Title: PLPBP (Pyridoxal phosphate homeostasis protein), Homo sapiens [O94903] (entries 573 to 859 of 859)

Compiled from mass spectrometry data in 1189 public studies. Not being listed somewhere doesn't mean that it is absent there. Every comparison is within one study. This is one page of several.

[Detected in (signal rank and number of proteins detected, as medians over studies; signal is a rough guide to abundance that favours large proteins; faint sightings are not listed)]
- granulosa cells; rank 2100 of 4600 (3 studies, 1900 to 2300)
- A375 cells; rank 2400 of 6100 (11 studies, middle half 2300 to 3200)
- gingival crevicular fluid (Homo sapiens with microbial community); rank 1500 of 2500 (1 study)
- T-REx-293 cells; rank 2600 of 7100 (2 studies)
- NCI-H23 cells; rank 2400 of 6100 (2 studies, 2100 to 2700)
- Patu-T cells; rank 1600 of 2800 (1 study)
- RPE1 cells; rank 1900 of 3800 (4 studies, 1500 to 2100)
- osteoblasts; rank 2600 of 7100 (1 study)
- HFFF-TERT fibroblasts (Homo sapiens with Human betaherpesvirus 5); rank 2600 of 7000 (2 studies, 1800 to 3400)
- H1944 cells; rank 1600 of 2700 (1 study)
- peripheral blood AML blasts; rank 2300 of 5500 (1 study)
- H9 embryonic stem cells; rank 2100 of 4600 (1 study)
- SQ20B cells; rank 1800 of 3200 (1 study)
- WM239A cells; rank 2700 of 7200 (1 study)
- frontal lobe; rank 1700 of 3000 (1 study)
- podocytes; rank 1600 of 2700 (2 studies, 1600 to 1700)
- brown adipocytes; rank 1800 of 3100 (1 study)
- NT2-D1 cells; rank 2200 of 4800 (1 study)
- D283 Med cells; rank 3100 of 9600 (1 study)
- myoblasts (Homo sapiens with Zika virus); rank 1800 of 3300 (1 study)
- SNU-423 cells; rank 2600 of 6600 (1 study)
- acute myeloid leukemia cells; rank 2100 of 4300 (1 study)
- TT cells; rank 2900 of 8100 (1 study)
- Huh7 xenograft tumor (Homo sapiens with Mus musculus); rank 2100 of 4400 (1 study)
- adipose tissue mast cells; rank 1700 of 3000 (1 study)
- KGN cells; rank 2100 of 4100 (3 studies, 1800 to 2200)
- HEK293A cells; rank 2100 of 4400 (1 study)
- left ventricle myocardium; rank 1700 of 2700 (1 study)
- OV231 cells; rank 2800 of 7200 (1 study)
- valve interstitial cells; rank 2800 of 7600 (1 study)
- SCaBER cells; rank 2400 of 5400 (1 study)
- epidermis of skin equivalent; rank 2000 of 3700 (1 study)
- SUM159PT cells; rank 2400 of 5600 (5 studies, 2300 to 2800)
- vertebra bone marrow; rank 2400 of 5400 (1 study)
- UM-UC-3 cells; rank 2400 of 5200 (1 study)
- osteosarcoma cells; rank 2800 of 7100 (1 study)
- 293T cells; rank 2400 of 5400 (2 studies, 2200 to 2600)
- alveolar type 2 epithelial cells; rank 1700 of 2600 (1 study)
- BeWo b30 cells; rank 2100 of 4000 (1 study)
- breast; rank 1700 of 2600 (5 studies, 650 to 1900)
- SaOS-2 cells; rank 2400 of 5400 (2 studies, 1600 to 3300)
- ACHN cells; rank 1900 of 3400 (1 study)
- Huh7 cells (Homo sapiens with Severe acute respiratory syndrome coronavirus 2); rank 2600 of 5900 (2 studies, 2400 to 2700)
- trophectoderm-like cells; rank 3100 of 8600 (1 study)
- NCI-H292 cells; rank 2600 of 6000 (1 study)
- small airway; rank 1700 of 2600 (1 study)
- cortical plate; rank 1700 of 2600 (1 study)
- bone marrow plasma cells; rank 2400 of 4900 (2 studies, 1400 to 3300)
- NB1 cells; rank 3100 of 8300 (2 studies, 2500 to 3600)
- U-87 MG cells; rank 3000 of 7900 (2 studies, 2300 to 3700)
- HUVEC-CS cells; rank 2600 of 5900 (1 study)
- A549 cells (Homo sapiens with Severe acute respiratory syndrome coronavirus 2); rank 2200 of 4100 (4 studies, 2000 to 2500)
- SK-HEP-1 cells; rank 2100 of 3600 (1 study)
- MDA-MB-231 cells; rank 2600 of 5700 (23 studies, middle half 2000 to 3100)
- HK-2 cells (Homo sapiens with Severe acute respiratory syndrome coronavirus 2); rank 2300 of 4300 (1 study)
- Capan-2 cells; rank 2400 of 4900 (1 study)
- colon organoids; rank 2000 of 3300 (3 studies, 900 to 2200)
- HFF-1 cells (Homo sapiens with Monkeypox virus); rank 1900 of 3000 (1 study)
- Caki-2 cells; rank 2000 of 3300 (1 study)
- germinal vesicle oocytes; rank 2700 of 6000 (1 study)
- ovarian clear cell carcinoma cells; rank 2700 of 6100 (1 study)
- MDA-MB-231-LM2 cells; rank 2600 of 5600 (1 study)
- placenta; rank 1700 of 2500 (1 study)
- OCI-Ly1 cells; rank 3100 of 7900 (1 study)
- epithelium overlying fibroblastic foci; rank 1700 of 2500 (1 study)
- SK-BR-3 cells; rank 2600 of 5700 (2 studies, 2300 to 3000)
- oral squamous cell carcinoma; rank 2400 of 4600 (1 study)
- PEO1 cells; rank 2800 of 6300 (1 study)
- transplanted colon organoids; rank 2400 of 4700 (1 study)
- cultured cancer cells; rank 3200 of 8300 (1 study)
- stem cell-derived cerebral organoids; rank 2600 of 5600 (1 study)
- OE33 cells; rank 2400 of 4600 (2 studies, 1600 to 3200)
- head and neck squamous cell carcinoma tumor; rank 3400 of 9200 (1 study)
- IMR-90 cells; rank 3100 of 7500 (1 study)
- A549 cells (Homo sapiens with Human adenovirus C serotype 5); rank 2700 of 5600 (1 study)
- SK-MEL-239 cells; rank 2500 of 4700 (1 study)
- bone marrow mesenchymal stem cells; rank 2300 of 4000 (3 studies, 680 to 2500)
- HPNE cells; rank 2500 of 4900 (1 study)
- iPS cells; rank 2200 of 3800 (4 studies, 2200 to 2900)
- paraganglioma; rank 2100 of 3500 (1 study)
- blood; rank 2100 of 3400 (1 study)
- HBEC3-KT cells; rank 2500 of 4600 (1 study)
- BT-20 cells; rank 2800 of 6000 (2 studies, 2200 to 3500)
- A-498 cells; rank 3100 of 7400 (1 study)
- placental villi; rank 2100 of 3200 (1 study)
- DKFZ-BT66 cells; rank 2800 of 5700 (1 study)
- Hs 578T cells; rank 2800 of 5600 (2 studies, 2200 to 3400)
- SK-N-SH cells (Homo sapiens with Severe acute respiratory syndrome coronavirus 2); rank 2500 of 4600 (1 study)
- prostate tumor orthograft (Homo sapiens with Mus musculus); rank 2000 of 3000 (1 study)
- HEK293T cells (Homo sapiens with Severe acute respiratory syndrome coronavirus 2); rank 2700 of 5200 (1 study)
- Merkel cell carcinoma xenograft tumor (Homo sapiens with Mus musculus); rank 3800 of 11000 (1 study)
- Expi293F cells; rank 2200 of 3400 (1 study)
- TEX cells; rank 3100 of 6800 (1 study)
- SCC13 cells; rank 2500 of 4400 (1 study)
- induced hepatocytes; rank 2900 of 5900 (1 study)
- sperm; rank 2700 of 5000 (5 studies, 1200 to 3100)
- astrocytes; rank 2700 of 4800 (2 studies, 1400 to 3900)
- pancreatic tumor epithelium; rank 2200 of 3200 (1 study)
- ERα-CALUX cells; rank 2700 of 4700 (1 study)
- SK-N-SH cells (Homo sapiens with Japanese encephalitis virus); rank 2200 of 3200 (1 study)
- HSMM-C3 cells; rank 2500 of 4100 (1 study)
- PSN1 cells; rank 3700 of 8900 (1 study)
- SK-N-SH cells (Homo sapiens with West Nile virus); rank 2200 of 3200 (1 study)
- limbal epithelial stem cells; rank 2500 of 4100 (1 study)
- metastatic pancreatic ductal adenocarcinoma tumor; rank 3300 of 7000 (1 study)
- QH cells; rank 2400 of 3500 (1 study)
- N/TERT-1 keratinocytes; rank 3300 of 6900 (1 study)
- cardiac microtissue; rank 2300 of 3300 (1 study)
- SU.86.86 cells; rank 3600 of 7900 (1 study)
- brainstem; rank 2600 of 4000 (1 study)
- endothelial cells; rank 2700 of 4300 (1 study)
- H460 cells; rank 3300 of 6500 (1 study)
- Panc-1 cells; rank 3500 of 7200 (4 studies, 3000 to 4100)
- pelvis bone marrow; rank 3100 of 5500 (1 study)
- skull bone marrow; rank 2800 of 4300 (1 study)
- testis; rank 3200 of 5700 (1 study)
- PeTa cells; rank 2500 of 3700 (1 study)
- DKFZ-BT40 cells; rank 3200 of 5600 (1 study)
- temporal lobe; rank 2600 of 3800 (1 study)
- iPSC-derived cardiomyocyte differentiation culture; rank 2800 of 4400 (1 study)
- WaGa cells (Homo sapiens with Merkel cell polyomavirus); rank 2800 of 4200 (1 study)
- AC16 cells (Homo sapiens with Severe acute respiratory syndrome coronavirus 2); rank 2800 of 4400 (1 study)
- bladder cancer cell lines; rank 3000 of 4900 (1 study)
- midbrain organoids; rank 3600 of 6300 (1 study)
- hepatic stellate cells; rank 3600 of 6400 (1 study)
- LNCaP cells; rank 3600 of 6400 (4 studies, 2500 to 4000)
- organotypic epidermis; rank 3800 of 6700 (1 study)
- astrocytes (Homo sapiens with Severe acute respiratory syndrome coronavirus 2); rank 3500 of 5600 (1 study)
- HLE-B3 cells; rank 3200 of 4600 (1 study)
- astrocytes (Homo sapiens with Human immunodeficiency virus 1 with Severe acute respiratory syndrome coronavirus 2); rank 3600 of 5600 (1 study)
- pleura; rank 3600 of 5500 (1 study)
- KM12L4a cells; rank 3700 of 5600 (1 study)
- NCI-H1568 cells; rank 4200 of 7200 (1 study)
- proximal tubular epithelial cells; rank 4300 of 6400 (1 study)
- cultured breast cell line; rank 4500 of 6900 (1 study)
- LNCaP AI cells; rank 4600 of 6700 (1 study)
- fibroblasts (Homo sapiens with Human betaherpesvirus 5); rank 4700 of 6900 (1 study)

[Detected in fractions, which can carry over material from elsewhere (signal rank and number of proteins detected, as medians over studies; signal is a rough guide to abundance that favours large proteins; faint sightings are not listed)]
- SW480 cells, culture medium; rank 390 of 5100 (1 study)
- aorta, heparin cation exchange peak; rank 290 of 1900 (1 study)
- MIA PaCa-2 cells, soluble fraction; rank 350 of 2000 (1 study)
- LS1034 cells, culture medium; rank 590 of 5700 (1 study)
- blood, depleted of abundant proteins; rank 260 of 1100 (1 study)
- fibroblasts, cytosol; rank 780 of 6100 (1 study)
- fibroblasts, cytosol (Homo sapiens with Murine respirovirus); rank 790 of 5900 (1 study)
- brain, sarkosyl-insoluble fraction; rank 540 of 2500 (1 study)
- angular gyrus, sarkosyl-insoluble fraction; rank 980 of 7500 (1 study)
- hippocampus, RIPA buffer extract; rank 730 of 4200 (1 study)
- HEK293F cells, cytosol; rank 620 of 2900 (1 study)
- kidney organoids, cellular fraction; rank 750 of 4100 (1 study)
- HEK293F cells, sucrose cushion pellet; rank 560 of 2000 (1 study)
- THP-1 cells, culture medium; rank 570 of 2000 (1 study)
- BxPC-3 cells, culture medium; rank 650 of 2600 (1 study)
- Jurkat cells, extracellular vesicles; rank 880 of 4600 (1 study)
- U937 cells, culture medium; rank 610 of 2100 (1 study)
- MEG-01 cells, secretome; rank 660 of 2300 (1 study)
- kidney organoids, extracellular matrix; rank 960 of 3500 (1 study)
- HEK293 cells, mitochondria; rank 1200 of 4400 (2 studies, 360 to 2000)
- engineered vascular tissue, ECM-enriched extract (guanidine); rank 1600 of 7800 (1 study)
- pancreatic cancer cell lines, culture medium; rank 1200 of 4100 (1 study)
- engineered vascular tissue, soluble extract; rank 1700 of 8100 (1 study)
- IMR-90 cells, soluble fraction; rank 1700 of 7100 (1 study)
- foreskin fibroblasts, cytoplasm; rank 1500 of 5900 (1 study)
- spinal cord, synaptoneurosomes; rank 1600 of 5500 (1 study)

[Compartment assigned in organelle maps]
- cytosol; U2OS cells, Flp-In 293 cells, SGBS adipocytes, SGBS preadipocytes, THP-1 cells, iPSC-CMs, A549 cells

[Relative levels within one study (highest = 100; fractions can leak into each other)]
- haematopoietic and lymphoid cancer cell lines 100, large intestine cancer cell lines 45, bone cancer cell lines 42, stomach cancer cell lines 38, down to upper aerodigestive tract cancer cell lines 22
- HCC38 cells 100, HCC1419 cells 84, MDA-MB-157 cells 64, T47D cells 62, down to SUM149PT cells 49
- hepatocytes 100, liver sinusoidal endothelial cells 24, Kupffer cells 10, hepatic stellate cells 10
- RKO cells 100, induced pluripotent stem cells 71, HT-29 cells 50
- KG-1 cells 100, KG-1a cells 56, ME-1 cells 55, MOLM-13 cells 44, down to PLB-985 cells 13
- SH-4 cells 100, SK-MEL-3 cells 82, SK-MEL-1 cells 57, RPMI-7951 cells 46, down to A375 cells 31
- COR-L24 cells 100, KYSE-270 cells 51, TT cells 43, SU.86.86 cells 26
- Jurkat cells 100, SK-N-AS cells 65, CAL-33 cells 49, HEK293T cells 48
- Huh7 cells 100, HepG2 cells 74, Hep3B cells 66, PLC/PRF/5 cells 57, down to SNU-182 cells 13
- Jurkat cells 100, A431 cells 74, SK-MEL-2 cells 69, LPS141 cells 58, down to SK-MEL-147 cells 32
- MIA PaCa-2 cells 100, SW1990 cells 84, AsPC-1 cells 49, Panc 10.05 cells 45, down to PANC-1 cells 14
- Huh7 cells 100, HepG2 cells 74, Hep3B cells 66, PLC/PRF/5 cells 56, down to SNU-182 cells 13
- SK-OV-3 cells 100, IGROV1 cells 71, KURAMOCHI cells 64, CaOV3 cells 51, down to OVSAHO cells 28
- fractions of neural stem cells: cytosol 100, whole 88, nucleus 38
- MOLM-16 cells 100, NOMO-1 cells 98, K562 cells 29
- BT-549 cells 100, MCF10A cells 88, MDA-MB-231 cells 40

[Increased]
- 22Rv1 prostate cancer cells vs benign RWPE-1 cells, both in MEM [human 22Rv1 prostate cancer cells vs human RWPE-1 benign prostate epithelial cells]: 1.8× (n=3)
- vemurafenib (24 h) vs untreated [human A375 melanoma cells]: 1.7× (n=3)
- SARS-CoV-2 infection vs mock [primary human brain astrocytes cultured from healthy cortical tissue]: 1.3× (n=3)
- HIV-1 and SARS-CoV-2 co-infection vs mock [primary human brain astrocytes cultured from healthy cortical tissue]: 1.3× (n=3)
- SARS-CoV-2 infection (24 h) vs mock [human Calu-3 cells]: 1.5× (n=3)
- cortical organoids (IDMA medium) vs undifferentiated iPSCs [10-week cortical organoids differentiated from human induced pluripotent stem cells vs human induced pluripotent stem cells (UCLiOO017-A-1 line)]: 1.6× (n=3)
- embryoid bodies vs iPSCs [embryoid bodies differentiated from human hi12 iPSCs vs human hi12 induced pluripotent stem cells]: 1.6× (n=3)
- Barrett's esophagus vs normal esophagus [esophageal biopsies from humans]: 2.3× (n=5)
- ADAM12S overexpression vs ZsGreen control [human H1688 small cell lung cancer cells stably expressing ZsGreen]: 1.6× (n=3)
- dTAG ligand treatment vs untreated [human HCT116 cells with dTAG-tagged Symplekin]: 1.5× (n=4)
- chronic heat stress 39 °C for 1 day vs 37 °C, wild type [human HEK293T cells]: 1.5× (n=3)
- chronic heat stress 39 °C for 4 days vs 37 °C, Hsp90α knockout [human HEK293T cells]: 1.5× (n=3)
- PNPLA3-I148M vs wild-type PNPLA3 [human Hep3B hepatoma cells with endogenous PNPLA3 (HiBiT-tagged)]: 1.3× (n=8)
- HNF4A DNA-binding domain deletion vs wild type, at day 16 [immature hepatocytes (day 16 of differentiation) derived from human embryonic stem cells]: 1.5× (n=4)
- 5 uM alpha-amanitin (24 h) vs DMSO control [secretome (conditioned medium) of human Huh-7 cells]: 1.5× (n=2)
- day 7 vs day 0 of differentiation [human imBMEP-A immortalized bone marrow erythroid progenitor cells]: 2.5× (n=8)
- Inflachromene (5 days) vs untreated [proliferative early-passage human IMR90 lung fibroblasts]: 1.5× (n=3)
- serum starvation (0.01% FBS, 1 day) vs complete medium [proliferative early-passage human IMR90 lung fibroblasts]: 1.6× (n=3)
- day 8 vs day 0 of neuronal differentiation [H9 human embryonic stem cells differentiating into induced neurons by NGN2 induction]: 1.4× (n=2)
- day 10 vs day 0 of neuronal differentiation [H9 human embryonic stem cells differentiating into induced neurons by NGN2 induction]: 1.4× (n=2)
- day 12 vs day 0 of neuronal differentiation [H9 human embryonic stem cells differentiating into induced neurons by NGN2 induction]: 1.4× (n=2)
- day 14 of neuronal differentiation vs undifferentiated iPSCs [human KOLF2.1J iPSCs differentiated into neurons in culture]: 1.8× (n=5)
- day 21 of neuronal differentiation vs undifferentiated iPSCs [human KOLF2.1J iPSCs differentiated into neurons in culture]: 1.8× (n=5)
- differentiation day 3 (72 h) vs proliferating myoblasts (day -1) [immortalized human KM155C25 skeletal muscle satellite cells]: 1.4× (n=3)
- differentiation day 4 (96 h) vs proliferating myoblasts (day -1) [immortalized human KM155C25 skeletal muscle satellite cells]: 1.5× (n=3)
- cisplatin-resistant vs cisplatin-sensitive [human MDA-MB-231 triple-negative breast cancer cells]: 1.7× (n=3)
- cisplatin-resistant vs cisplatin-sensitive [human MDA-MB-231 triple-negative breast cancer cells]: 1.5× (n=3)
- radioresistant vs parental (radiosensitive) [human MDA-MB-231 triple-negative breast cancer cells]: 1.8× (n=3)
- doxycycline-induced EWSR1-FLI1 knockdown vs untreated [human MHH-ES-1 Ewing sarcoma cells with doxycycline-inducible EWSR1-FLI1 shRNA]: 1.6× (n=3)
- LPS (100 ng/ml, 4 h) vs unstimulated [CD14+ monocytes purified from human peripheral blood and cultured 4 h in RPMI with 5% FCS]: 2× (n=5)
- day 21 neural stem cells vs day 0 iPSCs [3D neural stem cell spheroids derived from human SBAD2 iPSCs by neural induction vs human SBAD2 induced pluripotent stem cells]: 3.3× (n=5)
- day 18 vs day 0 of neuronal induction, 2D culture [human ReNcell neural stem cells differentiated into neurons]: 1.5× (n=2)
- differentiation for 10 days vs undifferentiated, wild type [human SH-SY5Y neuroblastoma cells]: 1.6× (n=3)
- 8 days vs 0 min of differentiation [human pluripotent stem cells differentiating into cerebral organoids]: 1.5× (n=4)
- reconditioning with whole blood vs decellularized [tissue-engineered human veins]: 2.8× (n=15)

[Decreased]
- TGS1 knockdown vs control shRNA [human acute myeloid leukaemia cells]: 1.8× (n=3)
- EBV infection (7 days) vs uninfected [primary B cells isolated from human peripheral blood and cultured]: 1.3× (n=3)
- bone marrow (immature) reticulocytes vs circulating reticulocytes [human bone marrow reticulocytes vs human circulating reticulocytes isolated from peripheral blood]: quantified only in circulating reticulocytes (n=4)
- c9+FTLD-TDP vs healthy control [brain tissue from human donors]: 1.9× (n=10)
- neoplastic parenchyma vs histologically healthy acinar parenchyma [microdissected parenchymal regions of pancreas from pancreatic ductal adenocarcinoma patients]: 2.3× (n=9)
- cerebral amyloid angiopathy vs non-demented controls (Braak 0-3) [frontal cortex tissue homogenates from human donors]: 1.6× (n=5)
- HA-tagged Orf9b expression vs mock, in wild-type cells [human HEK293 cells grown on galactose medium]: quantified only in WT mock (n=4)
- cPDS vs untreated [human HEK293T cells]: 2.1× (n=5)
- MG132 (from 2 h after infection) vs no MG132, in vaccinia virus infection at 12 h [human HFFF-TERT fibroblasts]: 1.4× (n=3)
- aneurysm tissue without thrombus vs control aorta [infrarenal abdominal aorta tissue from human adults]: 2.5× (n=5)
- day 7 of differentiation vs day 0 iPSCs [human Ff-I01 iPSCs differentiated into hepatocyte-like cells in 2D culture]: 1.8× (n=3)
- day 9 of differentiation vs day 0 iPSCs [human Ff-I01 iPSCs differentiated into hepatocyte-like cells in 2D culture]: 1.7× (n=3)
- day 11 of differentiation vs day 0 iPSCs [human Ff-I01 iPSCs differentiated into hepatocyte-like cells in 2D culture]: 1.6× (n=3)
- day 13 of differentiation vs day 0 iPSCs [human Ff-I01 iPSCs differentiated into hepatocyte-like cells in 2D culture]: 1.4× (n=3)
- day 17 of differentiation vs day 0 iPSCs [human Ff-I01 iPSCs differentiated into hepatocyte-like cells in 2D culture]: 1.5× (n=2)
- chronic BRAF-inhibitor resistant vs parental, both DMSO-treated [human K029A melanoma cells]: 1.4× (n=3)
- chromophobe renal cell carcinoma tumour vs adjacent healthy kidney tissue [adjacent non-tumour kidney tissue from patients with chromophobe renal cell carcinoma]: 2.5× (n=10)
- hepatocellular carcinoma tumor vs adjacent non-tumor tissue [liver tissue from patients with hepatocellular carcinoma]: 2.7× (n=124)
- hepatocellular carcinoma tumor vs matched adjacent non-tumor tissue [liver tissue of hepatocellular carcinoma patients]: 2.3× (n=8)
- lymphocyte-rich hepatocellular carcinoma vs adjacent normal tissue [formalin-fixed paraffin-embedded liver tissue from patients with hepatocellular carcinoma]: 2.1× (n=13)
- hepatocellular carcinoma tumor vs adjacent non-tumorous liver [immune cell-depleted cell pellets (tumor, hepatocyte and stromal cells) from liver tissue of patients with hepatocellular carcinoma]: 1.9× (n=29)
- severe alcohol-related hepatitis vs healthy liver [RIPA-soluble protein fraction of human liver tissue]: 1.8× (n=11)
- severe alcohol-related hepatitis vs alcohol-related cirrhosis [RIPA-soluble protein fraction of human liver tissue]: 2.2× (n=12)
- co-culture with neural progenitor cells vs spheroids alone [human MCF-7 breast cancer cells FACS-sorted from 3D spheroids]: 1.8× (n=4)
- MDA-MB-231 triple-negative breast cancer cells vs non-tumorigenic MCF-10A cells [human MDA-MB-231 breast cancer cells vs human MCF-10A breast epithelial cells]: 2.2× (n=9)
- CAF-induced MDSC vs immature dendritic cells [monocyte-derived myeloid cells from healthy human blood donors]: 1.5× (n=3)
- acinar cell carcinoma vs normal [formalin-fixed paraffin-embedded pancreas tissue from people]: 2× (n=9)
- pancreatoblastoma vs normal [formalin-fixed paraffin-embedded pancreas tissue from people]: 1.7× (n=9)
- pancreatic ductal adenocarcinoma vs normal [formalin-fixed paraffin-embedded pancreas tissue from people]: 2.8× (n=9)
- 500 nM decitabine vs untreated [human SKOV3-IP1 ovarian cancer cells]: 1.8× (n=3)
- chronic vs acute stimulation at day 6 [in vitro stimulated primary human T cells]: 2.1× (n=3)
- Semliki Forest virus infection vs mock [human THP-1 cells]: 1.6× (n=4)
- TNF plus Smac mimetic plus IDN-6556 (7 h) vs untreated [culture supernatant of human U937 cells]: 2.5× (n=4)

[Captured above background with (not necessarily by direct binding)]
- PLPBP co-immunoprecipitation vs control IgG [co-immunoprecipitations from human HEK293 cells]: 1900× (n=4)
- AMP-Rlig1 pull-down vs bead control, menadione-treated cells [pull-downs with recombinant AMP-Rlig1 from lysates of human HEK293 Rlig1-knockout cells vs pull-downs with beads alone from lysates of human HEK293 Rlig1-knockout cells]: 6.6× (n=3)
- K57A-Rlig1 pull-down vs bead control, menadione-treated cells [pull-downs with recombinant K57A-Rlig1 from lysates of human HEK293 Rlig1-knockout cells vs pull-downs with beads alone from lysates of human HEK293 Rlig1-knockout cells]: 8.1× (n=3)
- anti-SSBP1 antibody vs control IgG [antibody-guided proximity-labeling pull-downs from human HEK293T cells]: 5.1× (n=3)
- Af1521 beads vs empty beads, with macrodomain 1 mutant PARP14 expressed [Af1521 macrodomain pull-downs from human HEK293T cells expressing YFP-PARP14 vs empty control-bead pull-downs from human HEK293T cells expressing YFP-PARP14]: 3.5× (n=5, technical repeats)
- AFG3L2 E408Q-His pull-down vs cells without His-tagged bait [anti-His pull-downs from human HEK293T Flp-In T-REx cells after DSP cross-linking and digitonin lysis]: 2.4× (n=4)
- 3D spheroids (tumor-initiating cell enriched) vs 2D culture [human L3.6pl pancreatic cancer cells]: 1.5× (n=2)
- 673A-MA probe pull-down vs DMSO no-probe control [streptavidin pull-downs from human cells with doxycycline-induced NRAS Q61R expression after 14 days of senescence induction]: 5.2× (n=4)
- GFP-VPS4a pull-down vs GFP control pull-down [anti-GFP pull-downs from human U2OS cells]: 55× (n=3)

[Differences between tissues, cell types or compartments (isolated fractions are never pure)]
- heparin cation exchange peak vs protein extract [guanidine-HCl extracts of thoracic aortic aneurysm tissue from patients]: 9.9× higher (n=4)
- immune-enriched vs tumor-enriched cellular neighborhood [archival FFPE triple-negative breast cancer tissue, laser-microdissected cellular neighborhoods]: 2.1× higher (n=4)
- nucleus vs cytosol, resting cells [Homo sapiens CD4+ T cells]: 2.9× lower (n=3)
- membrane/organelle fraction vs cytosol, resting cells [Homo sapiens CD4+ T cells]: 1.8× lower (n=3)
- isolated cerebral vessels vs bulk cortical tissue [cortical brain tissue of healthy adult humans]: 3.2× lower (n=4)
- fibroblastic foci vs IPF alveoli [laser-capture microdissected formalin-fixed lung tissue from humans]: 3.7× higher (n=12)
- immortalized HCMEC/D3 cells vs primary HBMVEC [Homo sapiens]: 1.9× lower (n=3)
- HCT116 vs HCT15 cells, both with BSA vehicle [Homo sapiens]: 1.8× higher (n=6)
- nuclear fraction vs cytoplasmic fraction [Homo sapiens HEK293F cells]: quantified only in cytoplasm input (n=4)
- hepatic stellate cells vs hepatocytes [Homo sapiens]: 10× lower (n=3)
- HepG2 cells vs PH5CH hepatocytes [Homo sapiens]: 2.8× higher (n=3)
- HT-29 cells vs iPSCs [Homo sapiens]: 1.4× lower (n=3)
- HUVECs vs iPSCs [Homo sapiens]: 2.8× higher (n=3)
- KURAMOCHI vs OVSAHO cells [Homo sapiens]: 2.3× higher (n=6)
- KURAMOCHI vs NIHOVCAR3 cells [Homo sapiens]: 1.7× higher (n=6)
- liver sinusoidal endothelial cells vs hepatocytes [Homo sapiens]: 3.7× lower (n=3)
- MoVes vs small EVs [extracellular vesicles from human MDA-MB-231 breast cancer cells]: 1.5× higher (n=3)
- nucleus vs whole cell input [human neural stem cells]: 2.2× lower (n=4)
- nucleus vs cytosol [human neural stem cells]: 2.6× lower (n=4)
- hSYN1::dTomato+ neurons vs SOX2::EGFP+ progenitors at day 120 [Homo sapiens]: 1.3× lower (n=3)
- ductal organoids vs exocrine tissue [Homo sapiens]: 2.7× lower (n=2)
- islets vs exocrine tissue, non-pregnant [Homo sapiens]: 1.6× lower (n=6)
- RKO cells vs iPSCs [Homo sapiens]: 1.4× higher (n=3)
- skull vs pelvis [Homo sapiens]: 1.5× higher (n=15)
- subacromial bursa vs supraspinatus tendon [Homo sapiens]: 1.5× higher (n=7)

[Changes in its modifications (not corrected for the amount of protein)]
- S6 phosphorylation (O94903): 30 min anti-IgM stimulation vs unstimulated, both with DMSO solvent [human BL-2 Burkitt lymphoma cells]: 1.3× higher (n=2)
- S6 phosphorylation (O94903): 10% serum (10 min) vs untreated [human cardiac myocytes (HCM) in culture]: 33× lower (n=4)
- S8 phosphorylation (O94903): DYRK1B-SFB overexpression (doxycycline, 36 h) vs DYRK1B control line [human RPE1 epithelial cells]: 2.3× lower (n=2)
- T257 phosphorylation (O94903): LB-100 (4 µM, 12 h) vs untreated [human SW-480 colorectal adenocarcinoma cells]: 1.6× higher (n=4)
- Y69 phosphotyrosine (O94903): ETC-159 (56 h) vs vehicle [orthotopic xenograft tumours of human HPAF-II pancreatic cancer cells in NSG mice]: 1.8× higher (n=5)